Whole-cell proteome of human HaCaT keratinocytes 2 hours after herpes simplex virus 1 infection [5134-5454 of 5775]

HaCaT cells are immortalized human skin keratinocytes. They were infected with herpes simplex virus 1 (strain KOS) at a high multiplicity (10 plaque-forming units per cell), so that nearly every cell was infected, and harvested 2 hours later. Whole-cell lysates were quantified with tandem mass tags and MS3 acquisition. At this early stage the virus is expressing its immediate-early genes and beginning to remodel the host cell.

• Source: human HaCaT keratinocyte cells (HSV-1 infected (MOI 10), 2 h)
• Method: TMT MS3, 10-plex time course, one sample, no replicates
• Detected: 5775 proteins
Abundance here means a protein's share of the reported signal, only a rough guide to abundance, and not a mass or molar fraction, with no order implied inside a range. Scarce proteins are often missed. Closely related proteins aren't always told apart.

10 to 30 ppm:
{"gene": "ABHD11", "description": "sn-1-specific diacylglycerol lipase ABHD11"}
{"gene": "ABHD12", "description": "Lysophosphatidylserine lipase ABHD12"}
{"gene": "ABHD16A", "description": "Phosphatidylserine lipase ABHD16A"}
{"gene": "AGR2", "description": "Anterior gradient protein 2 homolog"}
{"gene": "ALS2", "description": "Alsin"}
{"gene": "AMBRA1", "description": "Activating molecule in BECN1-regulated autophagy protein 1"}
{"gene": "AMOTL1", "description": "Angiomotin-like protein 1"}
{"gene": "ANGEL2", "description": "Protein angel homolog 2"}
{"gene": "AP1S2", "description": "AP-1 complex subunit sigma-2"}
{"gene": "AP4M1", "description": "AP-4 complex subunit mu-1"}
{"gene": "ARHGAP19", "description": "Rho GTPase-activating protein 19"}
{"gene": "ARHGEF37", "description": "Rho guanine nucleotide exchange factor 37"}
{"gene": "ARL1", "description": "ADP-ribosylation factor-like protein 1"}
{"gene": "ARL14EP", "description": "ARL14 effector protein"}
{"gene": "ARL6IP4", "description": "ADP-ribosylation factor-like protein 6-interacting protein 4"}
{"gene": "ARRB2", "description": "Beta-arrestin-2"}
{"gene": "ASAH1", "description": "Acid ceramidase"}
{"gene": "ATG2A", "description": "Autophagy-related protein 2 homolog A"}
{"gene": "ATG4B", "description": "Cysteine protease ATG4B"}
{"gene": "ATG5", "description": "Autophagy protein 5"}
{"gene": "ATP5ME", "description": "ATP synthase F(0) complex subunit e, mitochondrial"}
{"gene": "ATP6V0A2", "description": "V-type proton ATPase 116 kDa subunit a 2"}
{"gene": "ATRN", "description": "Attractin"}
{"gene": "BCAT2", "description": "Branched-chain-amino-acid aminotransferase, mitochondrial"}
{"gene": "BCOR", "description": "BCL-6 corepressor"}
{"gene": "BLOC1S5", "description": "Biogenesis of lysosome-related organelles complex 1 subunit 5"}
{"gene": "BORCS6", "description": "BLOC-1-related complex subunit 6"}
{"gene": "C1GALT1", "description": "Glycoprotein-N-acetylgalactosamine 3-beta-galactosyltransferase 1"}
{"gene": "C3", "description": "Complement C3"}
{"gene": "CABLES1", "description": "CDK5 and ABL1 enzyme substrate 1"}
{"gene": "CARHSP1", "description": "Calcium-regulated heat-stable protein 1"}
{"gene": "CBS", "description": "Cystathionine beta-synthase"}
{"gene": "CC2D1B", "description": "Coiled-coil and C2 domain-containing protein 1B"}
{"gene": "CCDC34", "description": "Coiled-coil domain-containing protein 34"}
{"gene": "CCDC85C", "description": "Coiled-coil domain-containing protein 85C"}
{"gene": "CCNA2", "description": "Cyclin-A2"}
{"gene": "CD81", "description": "CD81 antigen"}
{"gene": "CDCA8", "description": "Borealin"}
{"gene": "CDK11A", "description": "Cyclin-dependent kinase 11A"}
{"gene": "CENPQ", "description": "Centromere protein Q"}
{"gene": "CENPU", "description": "Centromere protein U"}
{"gene": "CEP83", "description": "Centrosomal protein of 83 kDa"}
{"gene": "CHCHD2", "description": "Coiled-coil-helix-coiled-coil-helix domain-containing protein 2"}
{"gene": "CHML", "description": "Rab proteins geranylgeranyltransferase component A 2"}
{"gene": "CHRAC1", "description": "Chromatin accessibility complex protein 1"}
{"gene": "CHST14", "description": "Carbohydrate sulfotransferase 14"}
{"gene": "CRBN", "description": "Protein cereblon"}
{"gene": "CRTC3", "description": "CREB-regulated transcription coactivator 3"}
{"gene": "CXXC1", "description": "CXXC-type zinc finger protein 1"}
{"gene": "CYSRT1", "description": "Cysteine-rich tail protein 1"}
{"gene": "DCAF15", "description": "DDB1- and CUL4-associated factor 15"}
{"gene": "DCP1A", "description": "mRNA-decapping enzyme 1A"}
{"gene": "DDX60L", "description": "Probable ATP-dependent RNA helicase DDX60-like"}
{"gene": "DGKZ", "description": "Diacylglycerol kinase zeta"}
{"gene": "DHRS7", "description": "Dehydrogenase/reductase SDR family member 7"}
{"gene": "DHX35", "description": "Probable ATP-dependent RNA helicase DHX35"}
{"gene": "DIMT1", "description": "Dimethyladenosine transferase"}
{"gene": "DNA2", "description": "DNA replication ATP-dependent helicase/nuclease DNA2"}
{"gene": "DNPH1", "description": "5-hydroxymethyl-dUMP N-hydrolase"}
{"gene": "DOCK6", "description": "Dedicator of cytokinesis protein 6"}
{"gene": "DONSON", "description": "Protein downstream neighbor of Son"}
{"gene": "DTWD2", "description": "tRNA-uridine aminocarboxypropyltransferase 2"}
{"gene": "DUSP12", "description": "Dual specificity protein phosphatase 12"}
{"gene": "ECE1", "description": "Endothelin-converting enzyme 1"}
{"gene": "ECI1", "description": "Enoyl-CoA delta isomerase 1, mitochondrial"}
{"gene": "ECM1", "description": "Extracellular matrix protein 1"}
{"gene": "ENTPD5", "description": "Nucleoside diphosphate phosphatase ENTPD5"}
{"gene": "EPHB2", "description": "Ephrin type-B receptor 2"}
{"gene": "ERI3", "description": "ERI1 exoribonuclease 3"}
{"gene": "ETS1", "description": "Protein C-ets-1"}
{"gene": "EXOSC1", "description": "Exosome complex component CSL4"}
{"gene": "FAM114A1", "description": "Protein NOXP20"}
{"gene": "FAM118B", "description": "Protein FAM118B"}
{"gene": "FAM204A", "description": "Protein FAM204A"}
{"gene": "FANCB", "description": "Fanconi anemia group B protein"}
{"gene": "FARP2", "description": "FERM, ARHGEF and pleckstrin domain-containing protein 2"}
{"gene": "FBXO7", "description": "F-box only protein 7"}
{"gene": "FBXW11", "description": "F-box/WD repeat-containing protein 11"}
{"gene": "FHOD3", "description": "FH1/FH2 domain-containing protein 3"}
{"gene": "FOCAD", "description": "Focadhesin"}
{"gene": "FRK", "description": "Tyrosine-protein kinase FRK"}
{"gene": "FRMD5", "description": "FERM domain-containing protein 5"}
{"gene": "FSAF1", "description": "40S small subunit processome assembly factor 1"}
{"gene": "GALNT1", "description": "Polypeptide N-acetylgalactosaminyltransferase 1"}
{"gene": "GFM2", "description": "Ribosome-releasing factor 2, mitochondrial"}
{"gene": "GON7", "description": "EKC/KEOPS complex subunit GON7"}
{"gene": "GPN1", "description": "GPN-loop GTPase 1"}
{"gene": "GRAMD4", "description": "GRAM domain-containing protein 4"}
{"gene": "GSDME", "description": "Gasdermin-E"}
{"gene": "HAUS7", "description": "HAUS augmin-like complex subunit 7"}
{"gene": "HAUS8", "description": "HAUS augmin-like complex subunit 8"}
{"gene": "HCFC2", "description": "Host cell factor 2"}
{"gene": "HIVEP1", "description": "Zinc finger protein 40"}
{"gene": "HLA-C", "description": "HLA class I histocompatibility antigen, C alpha chain"}
{"gene": "HPS3", "description": "BLOC-2 complex member HPS3"}
{"gene": "HUS1", "description": "Checkpoint protein HUS1"}
{"gene": "HYCC1", "description": "Hyccin"}
{"gene": "ICE2", "description": "Little elongation complex subunit 2"}
{"gene": "IFT57", "description": "Intraflagellar transport protein 57 homolog"}
{"gene": "IFT88", "description": "Intraflagellar transport protein 88 homolog"}
{"gene": "IGF2", "description": "Insulin-like growth factor 2"}
{"gene": "ILRUN", "description": "Protein ILRUN"}
{"gene": "ING4", "description": "Inhibitor of growth protein 4"}
{"gene": "INO80C", "description": "INO80 complex subunit C"}
{"gene": "INPP5A", "description": "Inositol polyphosphate-5-phosphatase A"}
{"gene": "IPO13", "description": "Importin-13"}
{"gene": "IRAK4", "description": "Interleukin-1 receptor-associated kinase 4"}
{"gene": "IRS1", "description": "Insulin receptor substrate 1"}
{"gene": "ITGB6", "description": "Integrin beta-6"}
{"gene": "JAG2", "description": "Protein jagged-2"}
{"gene": "KAT6B", "description": "Histone acetyltransferase KAT6B"}
{"gene": "KCNJ15", "description": "ATP-sensitive inward rectifier potassium channel 15"}
{"gene": "KCTD1", "description": "BTB/POZ domain-containing protein KCTD1"}
{"gene": "KDM3A", "description": "Lysine-specific demethylase 3A"}
{"gene": "KDM5C", "description": "Lysine-specific demethylase 5C"}
{"gene": "KDM6A", "description": "Lysine-specific demethylase 6A"}
{"gene": "KIF18A", "description": "Kinesin-like protein KIF18A"}
{"gene": "KLHL13", "description": "Kelch-like protein 13"}
{"gene": "KMT2B", "description": "Histone-lysine N-methyltransferase 2B"}
{"gene": "KRIT1", "description": "Krev interaction trapped protein 1"}
{"gene": "L1RE1", "description": "LINE-1 retrotransposable element ORF1 protein"}
{"gene": "LAMTOR2", "description": "Ragulator complex protein LAMTOR2"}
{"gene": "LATS1", "description": "Serine/threonine-protein kinase LATS1"}
{"gene": "LGMN", "description": "Legumain"}
{"gene": "LIAT1", "description": "Protein LIAT1"}
{"gene": "LONP2", "description": "Lon protease homolog 2, peroxisomal"}
{"gene": "MAD2L1BP", "description": "MAD2L1-binding protein"}
{"gene": "MAFF", "description": "Transcription factor MafF"}
{"gene": "MBLAC2", "description": "Acyl-coenzyme A thioesterase MBLAC2"}
{"gene": "MCM9", "description": "DNA helicase MCM9"}
{"gene": "MGAT2", "description": "Alpha-1,6-mannosyl-glycoprotein 2-beta-N-acetylglucosaminyltransferase"}
{"gene": "MICAL2", "description": "[F-actin]-monooxygenase MICAL2"}
{"gene": "MIS12", "description": "Protein MIS12 homolog"}
{"gene": "MMP28", "description": "Matrix metalloproteinase-28"}
{"gene": "MRPL50", "description": "Large ribosomal subunit protein mL50"}
{"gene": "MTERF1", "description": "Transcription termination factor 1, mitochondrial"}
{"gene": "MTFR1L", "description": "Mitochondrial fission regulator 1-like"}
{"gene": "MTO1", "description": "5-taurinomethyluridine-[tRNA] synthase subunit MTO1, mitochondrial"}
{"gene": "MTUS2", "description": "Microtubule-associated tumor suppressor candidate 2"}
{"gene": "MUC19", "description": "Mucin-19"}
{"gene": "MYO9A", "description": "Unconventional myosin-IXa"}
{"gene": "NAA30", "description": "N-alpha-acetyltransferase 30"}
{"gene": "NANP", "description": "N-acylneuraminate-9-phosphatase"}
{"gene": "NCAPG2", "description": "Condensin-2 complex subunit G2"}
{"gene": "NDUFA12", "description": "NADH dehydrogenase [ubiquinone] 1 alpha subcomplex subunit 12"}
{"gene": "NDUFAF8", "description": "NADH dehydrogenase [ubiquinone] 1 alpha subcomplex assembly factor 8"}
{"gene": "NECTIN4", "description": "Nectin-4"}
{"gene": "NFYB", "description": "Nuclear transcription factor Y subunit beta"}
{"gene": "NHEJ1", "description": "Non-homologous end-joining factor 1"}
{"gene": "NHERF2", "description": "Na(+)/H(+) exchange regulatory cofactor NHE-RF2"}
{"gene": "NIN", "description": "Ninein"}
{"gene": "NKAPD1", "description": "Uncharacterized protein NKAPD1"}
{"gene": "NMRAL1", "description": "NmrA-like family domain-containing protein 1"}
{"gene": "NRP1", "description": "Neuropilin-1"}
{"gene": "NRP2", "description": "Neuropilin-2"}
{"gene": "NTN4", "description": "Netrin-4"}
{"gene": "OASL", "description": "2'-5'-oligoadenylate synthase-like protein"}
{"gene": "OXNAD1", "description": "Oxidoreductase NAD-binding domain-containing protein 1"}
{"gene": "PARP16", "description": "Protein mono-ADP-ribosyltransferase PARP16"}
{"gene": "PBX1", "description": "Pre-B-cell leukemia transcription factor 1"}
{"gene": "PCIF1", "description": "mRNA (2'-O-methyladenosine-N(6)-)-methyltransferase"}
{"gene": "PEX5", "description": "Peroxisomal targeting signal 1 receptor"}
{"gene": "PHF23", "description": "PHD finger protein 23"}
{"gene": "PIEZO1", "description": "Piezo-type mechanosensitive ion channel component 1"}
{"gene": "PIGB", "description": "GPI alpha-1,2-mannosyltransferase 3"}
{"gene": "PIP4P1", "description": "Type 1 phosphatidylinositol 4,5-bisphosphate 4-phosphatase"}
{"gene": "PKP4", "description": "Plakophilin-4"}
{"gene": "POGK", "description": "Pogo transposable element with KRAB domain"}
{"gene": "POLE2", "description": "DNA polymerase epsilon subunit 2"}
{"gene": "POLR2L", "description": "DNA-directed RNA polymerases I, II, and III subunit RPABC5"}
{"gene": "POP7", "description": "Ribonuclease P protein subunit p20"}
{"gene": "PPDPF", "description": "Pancreatic progenitor cell differentiation and proliferation factor"}
{"gene": "PPP1R14C", "description": "Protein phosphatase 1 regulatory subunit 14C"}
{"gene": "PPP1R37", "description": "Protein phosphatase 1 regulatory subunit 37"}
{"gene": "PRKCZ", "description": "Protein kinase C zeta type"}
{"gene": "PSMB10", "description": "Proteasome subunit beta type-10"}
{"gene": "PSMG4", "description": "Proteasome assembly chaperone 4"}
{"gene": "PYCARD", "description": "Apoptosis-associated speck-like protein containing a CARD"}
{"gene": "RAB20", "description": "Ras-related protein Rab-20"}
{"gene": "RAB24", "description": "Ras-related protein Rab-24"}
{"gene": "RAB8B", "description": "Ras-related protein Rab-8B"}
{"gene": "RABGGTB", "description": "Geranylgeranyl transferase type-2 subunit beta"}
{"gene": "RAD51", "description": "DNA repair protein RAD51 homolog 1"}
{"gene": "RALBP1", "description": "RalA-binding protein 1"}
{"gene": "RAPH1", "description": "Ras-associated and pleckstrin homology domains-containing protein 1"}
{"gene": "RBCK1", "description": "RanBP-type and C3HC4-type zinc finger-containing protein 1"}
{"gene": "RBM23", "description": "Probable RNA-binding protein 23"}
{"gene": "RBM47", "description": "RNA-binding protein 47"}
{"gene": "RBPJ", "description": "Recombining binding protein suppressor of hairless"}
{"gene": "RELB", "description": "Transcription factor RelB"}
{"gene": "REPIN1", "description": "DNA-binding protein REPIN1"}
{"gene": "RHOB", "description": "Rho-related GTP-binding protein RhoB"}
{"gene": "RHPN2", "description": "Rhophilin-2"}
{"gene": "RMDN2", "description": "Regulator of microtubule dynamics protein 2"}
{"gene": "RMI1", "description": "RecQ-mediated genome instability protein 1"}
{"gene": "RNF10", "description": "E3 ubiquitin-protein ligase RNF10"}
{"gene": "RNF126", "description": "E3 ubiquitin-protein ligase RNF126"}
{"gene": "RNF14", "description": "E3 ubiquitin-protein ligase RNF14"}
{"gene": "RPAP1", "description": "RNA polymerase II-associated protein 1"}
{"gene": "RPS6KC1", "description": "Ribosomal protein S6 kinase delta-1"}
{"gene": "RUSC1", "description": "AP-4 complex accessory subunit RUSC1"}
{"gene": "SCYL3", "description": "Protein-associating with the carboxyl-terminal domain of ezrin"}
{"gene": "SELENOF", "description": "Selenoprotein F"}
{"gene": "SELENOO", "description": "Protein adenylyltransferase SelO, mitochondrial"}
{"gene": "SELENOT", "description": "Thioredoxin reductase-like selenoprotein T"}
{"gene": "SEMA7A", "description": "Semaphorin-7A"}
{"gene": "SEPTIN6", "description": "Septin-6"}
{"gene": "SERF2", "description": "Small EDRK-rich factor 2"}
{"gene": "SH3D19", "description": "SH3 domain-containing protein 19"}
{"gene": "SIN3B", "description": "Paired amphipathic helix protein Sin3b"}
{"gene": "SIPA1L3", "description": "Signal-induced proliferation-associated 1-like protein 3"}
{"gene": "SIRT3", "description": "NAD-dependent protein deacetylase sirtuin-3, mitochondrial"}
{"gene": "SIX4", "description": "Homeobox protein SIX4"}
{"gene": "SLBP", "description": "Histone RNA hairpin-binding protein"}
{"gene": "SLC12A4", "description": "Solute carrier family 12 member 4"}
{"gene": "SLC38A10", "description": "Solute carrier family 38 member 10"}
{"gene": "SLC43A3", "description": "Equilibrative nucleobase transporter 1"}
{"gene": "SLC4A2", "description": "Anion exchange protein 2"}
{"gene": "SLFN14", "description": "Protein SLFN14"}
{"gene": "SNAPC5", "description": "snRNA-activating protein complex subunit 5"}
{"gene": "SNAPIN", "description": "SNARE-associated protein Snapin"}
{"gene": "SNUPN", "description": "Snurportin-1"}
{"gene": "SNX29", "description": "Sorting nexin-29"}
{"gene": "SP3", "description": "Transcription factor Sp3"}
{"gene": "SRC", "description": "Proto-oncogene tyrosine-protein kinase Src"}
{"gene": "SSH2", "description": "Protein phosphatase Slingshot homolog 2"}
{"gene": "STARD5", "description": "StAR-related lipid transfer protein 5"}
{"gene": "STXBP5", "description": "Syntaxin-binding protein 5"}
{"gene": "SUCO", "description": "SUN domain-containing ossification factor"}
{"gene": "SUV39H1", "description": "Histone-lysine N-methyltransferase SUV39H1"}
{"gene": "SVBP", "description": "Small vasohibin-binding protein"}
{"gene": "SYTL1", "description": "Synaptotagmin-like protein 1"}
{"gene": "TAB3", "description": "TGF-beta-activated kinase 1 and MAP3K7-binding protein 3"}
{"gene": "TAF12", "description": "Transcription initiation factor TFIID subunit 12"}
{"gene": "TAF3", "description": "Transcription initiation factor TFIID subunit 3"}
{"gene": "TASP1", "description": "Threonine aspartase 1"}
{"gene": "TDP1", "description": "Tyrosyl-DNA phosphodiesterase 1"}
{"gene": "TFAP2A", "description": "Transcription factor AP-2-alpha"}
{"gene": "TFAP4", "description": "Transcription factor AP-4"}
{"gene": "TGFB1I1", "description": "Transforming growth factor beta-1-induced transcript 1 protein"}
{"gene": "THADA", "description": "tRNA (32-2'-O)-methyltransferase regulator THADA"}
{"gene": "THAP12", "description": "52 kDa repressor of the inhibitor of the protein kinase"}
{"gene": "TMED1", "description": "Transmembrane emp24 domain-containing protein 1"}
{"gene": "TMED8", "description": "Protein TMED8"}
{"gene": "TMEM201", "description": "Transmembrane protein 201"}
{"gene": "TOGARAM1", "description": "TOG array regulator of axonemal microtubules protein 1"}
{"gene": "TOM1", "description": "Target of Myb1 membrane trafficking protein"}
{"gene": "TONSL", "description": "Tonsoku-like protein"}
{"gene": "TRA2A", "description": "Transformer-2 protein homolog alpha"}
{"gene": "TRAF3IP1", "description": "TRAF3-interacting protein 1"}
{"gene": "TRAPPC3", "description": "Trafficking protein particle complex subunit 3"}
{"gene": "TRIM27", "description": "Zinc finger protein RFP"}
{"gene": "TRPC4AP", "description": "Short transient receptor potential channel 4-associated protein"}
{"gene": "TRUB2", "description": "Pseudouridylate synthase TRUB2, mitochondrial"}
{"gene": "TSEN54", "description": "tRNA-splicing endonuclease subunit Sen54"}
{"gene": "TTC7A", "description": "Tetratricopeptide repeat protein 7A"}
{"gene": "UBAP1", "description": "Ubiquitin-associated protein 1"}
{"gene": "UBN2", "description": "Ubinuclein-2"}
{"gene": "USP1", "description": "Ubiquitin carboxyl-terminal hydrolase 1"}
{"gene": "VARS2", "description": "Valine--tRNA ligase, mitochondrial"}
{"gene": "VTI1B", "description": "Vesicle transport through interaction with t-SNAREs homolog 1B"}
{"gene": "WDR13", "description": "WD repeat-containing protein 13"}
{"gene": "WDR20", "description": "WD repeat-containing protein 20"}
{"gene": "WDR48", "description": "WD repeat-containing protein 48"}
{"gene": "WDR62", "description": "WD repeat-containing protein 62"}
{"gene": "WDR91", "description": "WD repeat-containing protein 91"}
{"gene": "XPA", "description": "DNA repair protein complementing XP-A cells"}
{"gene": "XPO6", "description": "Exportin-6"}
{"gene": "YBEY", "description": "Endoribonuclease YbeY"}
{"gene": "YOD1", "description": "Ubiquitin thioesterase OTU1"}
{"gene": "ZBED5", "description": "Zinc finger BED domain-containing protein 5"}
{"gene": "ZBTB33", "description": "Transcriptional regulator Kaiso"}
{"gene": "ZC3H3", "description": "Zinc finger CCCH domain-containing protein 3"}
{"gene": "ZCCHC14", "description": "Zinc finger CCHC domain-containing protein 14"}
{"gene": "ZCCHC17", "description": "Zinc finger CCHC domain-containing protein 17"}
{"gene": "ZCCHC4", "description": "rRNA N(6)-adenosine-methyltransferase ZCCHC4"}
{"gene": "ZFAND1", "description": "AN1-type zinc finger protein 1"}
{"gene": "ZFP64", "description": "Zinc finger protein 64"}
{"gene": "ZFYVE21", "description": "Zinc finger FYVE domain-containing protein 21"}
{"gene": "ZNF385A", "description": "Zinc finger protein 385A"}

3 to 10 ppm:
{"gene_name": "ADAMTS1", "name": "A disintegrin and metalloproteinase with thrombospondin motifs 1"}
{"gene_name": "AGA", "name": "N(4)-(beta-N-acetylglucosaminyl)-L-asparaginase"}
{"gene_name": "AP1S1", "name": "AP-1 complex subunit sigma-1A"}
{"gene_name": "ARHGAP11A", "name": "Rho GTPase-activating protein 11A"}
{"gene_name": "ATL1", "name": "Atlastin-1"}
{"gene_name": "ATP11B", "name": "Phospholipid-transporting ATPase IF"}
{"gene_name": "BCKDHA", "name": "2-oxoisovalerate dehydrogenase subunit alpha, mitochondrial"}
{"gene_name": "BORCS5", "name": "BLOC-1-related complex subunit 5"}
{"gene_name": "CCNH", "name": "Cyclin-H"}
{"gene_name": "CTSC", "name": "Dipeptidyl peptidase 1"}
{"gene_name": "DAGLB", "name": "Diacylglycerol lipase-beta"}
{"gene_name": "DCUN1D4", "name": "DCN1-like protein 4"}
{"gene_name": "DSE", "name": "Dermatan-sulfate epimerase"}
{"gene_name": "EMC10", "name": "ER membrane protein complex subunit 10"}
{"gene_name": "GBP1", "name": "Guanylate-binding protein 1"}
{"gene_name": "GRHL3", "name": "Grainyhead-like protein 3 homolog"}
{"gene_name": "KLF4", "name": "Krueppel-like factor 4"}
{"gene_name": "MALSU1", "name": "Mitochondrial assembly of ribosomal large subunit protein 1"}
{"gene_name": "MBIP", "name": "MAP3K12-binding inhibitory protein 1"}
{"gene_name": "MINPP1", "name": "Multiple inositol polyphosphate phosphatase 1"}
{"gene_name": "MRPL14", "name": "Large ribosomal subunit protein uL14m"}
{"gene_name": "NFKBIB", "name": "NF-kappa-B inhibitor beta"}
{"gene_name": "PIKFYVE", "name": "1-phosphatidylinositol 3-phosphate 5-kinase"}
{"gene_name": "PMF1", "name": "Polyamine-modulated factor 1"}
{"gene_name": "POLR2D", "name": "DNA-directed RNA polymerase II subunit RPB4"}
{"gene_name": "PPIC", "name": "Peptidyl-prolyl cis-trans isomerase C"}
{"gene_name": "PTEN", "name": "Phosphatidylinositol 3,4,5-trisphosphate 3-phosphatase and dual-specificity protein phosphatase PTEN"}
{"gene_name": "PTK6", "name": "Protein-tyrosine kinase 6"}
{"gene_name": "RASSF5", "name": "Ras association domain-containing protein 5"}
{"gene_name": "RBAK", "name": "RB-associated KRAB zinc finger protein"}
{"gene_name": "SBF1", "name": "Myotubularin-related protein 5"}
{"gene_name": "TAF5", "name": "Transcription initiation factor TFIID subunit 5"}
{"gene_name": "TGFBRAP1", "name": "Transforming growth factor-beta receptor-associated protein 1"}
{"gene_name": "TIA1", "name": "Cytotoxic granule associated RNA binding protein TIA1"}
{"gene_name": "TMEM11", "name": "Transmembrane protein 11, mitochondrial"}
{"gene_name": "TMEM135", "name": "Transmembrane protein 135"}
{"gene_name": "TNK2", "name": "Activated CDC42 kinase 1"}
{"gene_name": "UBXN6", "name": "UBX domain-containing protein 6"}
{"gene_name": "YIPF4", "name": "Protein YIPF4"}
{"gene_name": "ZNF316", "name": "Zinc finger protein 316"}
{"gene_name": "ZNF512B", "name": "Zinc finger protein 512B"}